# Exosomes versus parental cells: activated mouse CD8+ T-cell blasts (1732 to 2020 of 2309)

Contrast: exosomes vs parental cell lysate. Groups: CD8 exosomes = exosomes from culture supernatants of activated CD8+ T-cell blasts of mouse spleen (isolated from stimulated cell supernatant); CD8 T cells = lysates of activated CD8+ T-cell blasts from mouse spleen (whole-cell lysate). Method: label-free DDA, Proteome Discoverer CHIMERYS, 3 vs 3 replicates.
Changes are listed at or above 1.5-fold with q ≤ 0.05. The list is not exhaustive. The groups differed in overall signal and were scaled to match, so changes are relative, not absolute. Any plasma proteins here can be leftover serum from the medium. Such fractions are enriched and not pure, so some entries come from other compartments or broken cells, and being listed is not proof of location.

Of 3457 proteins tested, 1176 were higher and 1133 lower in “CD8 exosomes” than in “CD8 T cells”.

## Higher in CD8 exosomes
symbol	fold_change	consistent_replicates
Ccdc47	2.8-fold	3/3
Def6	2.8-fold	3/3
Nck1	2.8-fold	3/3
Rabl3	2.8-fold	2/2
Coro2a	2.8-fold	3/3
Pitpnb	2.7-fold	3/3
Wdfy1	2.7-fold	3/3
Psd4	2.7-fold	3/3
Spc25	2.7-fold	2/2
Kansl1	2.7-fold	2/2
St13	2.7-fold	3/3
Gdi2	2.7-fold	3/3
Sacm1l	2.7-fold	3/3
Rab32	2.7-fold	2/2
Appl1	2.7-fold	3/3
Anapc4	2.7-fold	3/3
Ftl1	2.7-fold	3/3
Ptpn23	2.7-fold	3/3
Taok2	2.7-fold	3/3
Cand1	2.7-fold	3/3
Stk38	2.7-fold	3/3
Exoc1	2.7-fold	3/3
Daam1	2.6-fold	3/3
Nat10	2.6-fold	3/3
Lgals3	2.6-fold	3/3
Trappc1	2.6-fold	3/3
Csnk2b	2.6-fold	3/3
Zfr	2.6-fold	3/3
Zdhhc8	2.6-fold	3/3
Rnf213	2.6-fold	3/3
Actc1	2.6-fold	3/3
Pdap1	2.6-fold	3/3
Actb	2.6-fold	3/3
Ap2a2	2.6-fold	3/3
Irgm2	2.6-fold	3/3
Apip	2.6-fold	2/2
F2r	2.6-fold	3/3
Arf4	2.6-fold	3/3
Sltm	2.6-fold	3/3
Dnaja1	2.6-fold	3/3
Nup153	2.6-fold	3/3
Htt	2.6-fold	2/2
Dhrs13	2.6-fold	3/3
Glg1	2.6-fold	3/3
Ppp1cc	2.6-fold	3/3
Ywhag	2.6-fold	3/3
Fbxo9	2.5-fold	3/3
Csnk2a1	2.5-fold	3/3
Coro7	2.5-fold	3/3
Fmnl3	2.5-fold	3/3
Trim32	2.5-fold	3/3
QNG1	2.5-fold	3/3
Zzef1	2.5-fold	3/3
Diaph1	2.5-fold	3/3
Kpna6	2.5-fold	3/3
Kcnab2	2.5-fold	3/3
Stk26	2.5-fold	3/3
Hdac7	2.5-fold	3/3
Gcdh	2.5-fold	2/2
Afg3l1	2.5-fold	3/3
Arpc5l	2.5-fold	3/3
Rasal3	2.5-fold	3/3
Tm9sf3	2.5-fold	3/3
Ppp1r13b	2.5-fold	3/3
Ppp3cc	2.4-fold	3/3
Ociad1	2.4-fold	3/3
Arl5a	2.4-fold	3/3
Il10rb	2.4-fold	2/2
Ap2b1	2.4-fold	3/3
Dnm2	2.4-fold	3/3
Prkag1	2.4-fold	3/3
Ergic1	2.4-fold	3/3
Trappc5	2.4-fold	3/3
Tmem134	2.4-fold	3/3
Twf2	2.4-fold	3/3
Ldhb	2.4-fold	3/3
Akt2	2.4-fold	3/3
Pus7l	2.4-fold	2/2
Washc4	2.4-fold	2/2
Arpc5	2.4-fold	3/3
Flnb	2.4-fold	3/3
Ccr8	2.4-fold	2/2
Rsu1	2.3-fold	3/3
Lypla2	2.3-fold	3/3
Fyb1	2.3-fold	3/3
Ctnna1	2.3-fold	3/3
Dctn4	2.3-fold	3/3
Abcg2	2.3-fold	3/3
Ddx10	2.3-fold	3/3
Atp6v1e1	2.3-fold	3/3
Ahcyl1	2.3-fold	3/3
Lamp1	2.3-fold	3/3
Piezo1	2.3-fold	3/3
Depdc1b	2.3-fold	3/3
Ube3d	2.3-fold	3/3
Capg	2.3-fold	3/3
Gsk3b	2.3-fold	3/3
Abr	2.3-fold	3/3
Abca7	2.2-fold	3/3
Gpd2	2.2-fold	3/3
Anxa1	2.2-fold	3/3
Trex1	2.2-fold	3/3
Hmbs	2.2-fold	3/3
Arl1	2.2-fold	3/3
Mlkl	2.2-fold	3/3
Zdhhc13	2.2-fold	2/2
Armc8	2.2-fold	3/3
Pithd1	2.2-fold	3/3
Frs2	2.2-fold	3/3
Myo5a	2.2-fold	3/3
Syncrip	2.2-fold	3/3
Ipo11	2.2-fold	3/3
Arrb2	2.2-fold	3/3
Cnnm4	2.2-fold	3/3
Gusb	2.2-fold	3/3
Prkcq	2.2-fold	3/3
Cul5	2.2-fold	3/3
Vps36	2.2-fold	3/3
Rtn4	2.2-fold	3/3
Mtmr1	2.2-fold	3/3
Il15ra	2.2-fold	3/3
Irgm1	2.2-fold	3/3
Sh3d21	2.2-fold	3/3
Crk	2.1-fold	3/3
Trip4	2.1-fold	3/3
Ube4b	2.1-fold	3/3
Snap29	2.1-fold	3/3
Qtrt1	2.1-fold	3/3
Ubr4	2.1-fold	3/3
Tmem201	2.1-fold	3/3
Acat2	2.1-fold	3/3
Rab11a	2.1-fold	3/3
Eif4a2	2.1-fold	3/3
Tspan3	2.1-fold	2/2
Psmd9	2.1-fold	3/3
Csnk2a2	2.1-fold	3/3
Nob1	2.1-fold	3/3
Golm1	2.1-fold	3/3
Pacs1	2.1-fold	3/3
Klhl9	2.1-fold	2/2
P4ha2	2.1-fold	2/2
Zswim8	2.1-fold	2/2
Cisd2	2.1-fold	3/3
Aco1	2.1-fold	3/3
Trmt2a	2.1-fold	3/3

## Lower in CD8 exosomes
gene	fold_change	consistent_replicates
Srp19	2.1-fold	3/3
Gtpbp4	2.1-fold	3/3
Cryl1	2.1-fold	2/2
Noc3l	2.1-fold	3/3
Septin6	2.1-fold	3/3
Anp32e	2.1-fold	3/3
Hat1	2.1-fold	3/3
Por	2.1-fold	3/3
Rigi	2.1-fold	2/2
Calr	2.1-fold	3/3
Sf3b3	2.1-fold	3/3
Mettl13	2.1-fold	3/3
Rif1	2.1-fold	3/3
Gnl3	2.1-fold	3/3
Eif3d	2.1-fold	3/3
Nup88	2.1-fold	2/2
Rps17	2.1-fold	3/3
Hnrnpu	2.1-fold	3/3
Rpl26	2.1-fold	3/3
Anp32a	2.1-fold	3/3
Pcna	2.1-fold	3/3
Mcl1	2.1-fold	3/3
Ahsa1	2.1-fold	3/3
Thada	2-fold	3/3
Ctps1	2-fold	3/3
Pdia6	2-fold	3/3
Mrpl11	2-fold	2/2
Tfam	2-fold	3/3
Eif3j2	2-fold	3/3
Ddx6	2-fold	3/3
Nfkb1	2-fold	3/3
Rrp1b	2-fold	3/3
Ppat	2-fold	3/3
Hsp90b1	2-fold	3/3
Pebp1	2-fold	3/3
Ndst1	2-fold	3/3
Skic2	2-fold	2/2
Cdk11b	2-fold	3/3
Mast3	2-fold	3/3
Rpl35a	2-fold	3/3
Nars1	2-fold	3/3
Ranbp1	2-fold	3/3
Rpf2	2-fold	3/3
Med17	2-fold	3/3
Paf1	2-fold	3/3
Hectd1	2-fold	3/3
Rexo2	2-fold	3/3
Kif15	2-fold	3/3
Ythdf2	2-fold	3/3
Ago2	2-fold	3/3
Oard1	2-fold	2/2
Mat2a	2-fold	3/3
Taldo1	2-fold	3/3
Fh	2-fold	3/3
Chd1	2-fold	3/3
Dgka	1.9-fold	3/3
Bcl2	1.9-fold	3/3
Cherp	1.9-fold	3/3
Ddx3x	1.9-fold	3/3
Nap1l4	1.9-fold	3/3
Ap3b1	1.9-fold	2/2
Acadm	1.9-fold	3/3
Utp14a	1.9-fold	3/3
Srsf6	1.9-fold	3/3
Dcp1a	1.9-fold	3/3
Osbpl8	1.9-fold	2/2
Stt3b	1.9-fold	3/3
Rpl10a	1.9-fold	3/3
Vav1	1.9-fold	3/3
Hdac1	1.9-fold	3/3
Nmt1	1.9-fold	3/3
Pdia3	1.9-fold	3/3
Ggct	1.9-fold	2/2
Upf1	1.9-fold	3/3
Eif5a	1.9-fold	3/3
Ripk3	1.9-fold	3/3
Baz1b	1.9-fold	3/3
Hspa5	1.9-fold	3/3
Ufl1	1.9-fold	3/3
Sec13	1.9-fold	3/3
Copz1	1.9-fold	3/3
Kpna1	1.9-fold	3/3
Cyp51a1	1.9-fold	3/3
Dlgap5	1.9-fold	3/3
Pygl	1.9-fold	3/3
Fbl	1.9-fold	3/3
Npc2	1.9-fold	3/3
Pmpca	1.9-fold	2/2
Lgals1	1.9-fold	3/3
Eef1d	1.9-fold	3/3
Wdr33	1.9-fold	2/2
Nle1	1.9-fold	2/2
Ints5	1.9-fold	2/2
Phf5a	1.9-fold	3/3
Anapc2	1.9-fold	2/2
Gspt1	1.9-fold	3/3
Eif6	1.9-fold	3/3
Prps2	1.9-fold	3/3
Pds5a	1.9-fold	3/3
Rps5	1.9-fold	3/3
Ier3ip1	1.9-fold	3/3
Mad1l1	1.9-fold	3/3
Camk2d	1.9-fold	3/3
Rrm1	1.9-fold	3/3
Nop9	1.9-fold	2/2
Usp14	1.9-fold	3/3
Rack1	1.9-fold	3/3
Ilf2	1.8-fold	3/3
Naxd	1.8-fold	3/3
Ptbp1	1.8-fold	3/3
Thumpd3	1.8-fold	3/3
Mcm3	1.8-fold	3/3
Kifbp	1.8-fold	3/3
Dnajc7	1.8-fold	3/3
H2bc9	1.8-fold	3/3
Grwd1	1.8-fold	3/3
Thap12	1.8-fold	3/3
Rpl12	1.8-fold	3/3
Isg15	1.8-fold	2/2
H3c1	1.8-fold	3/3
Zranb2	1.8-fold	3/3
Snrpe	1.8-fold	3/3
Vrk1	1.8-fold	3/3
Emc7	1.8-fold	3/3
Prrc1	1.8-fold	3/3
Tbcb	1.8-fold	3/3
Mogs	1.8-fold	3/3
Ssr1	1.8-fold	3/3
Rpn2	1.8-fold	3/3
Rpn1	1.8-fold	3/3
Rbm17	1.8-fold	3/3
Top2b	1.8-fold	3/3
Mta2	1.8-fold	3/3
Rpl19	1.8-fold	3/3
Gnl2	1.8-fold	3/3
Exoc7	1.8-fold	3/3
Atp2a2	1.8-fold	3/3
Wdr4	1.8-fold	3/3
Tubal3	1.8-fold	3/3
Fdxr	1.8-fold	3/3
Tra2b	1.8-fold	3/3
Zw10	1.8-fold	3/3
Ddx1	1.8-fold	3/3
Ncbp3	1.8-fold	3/3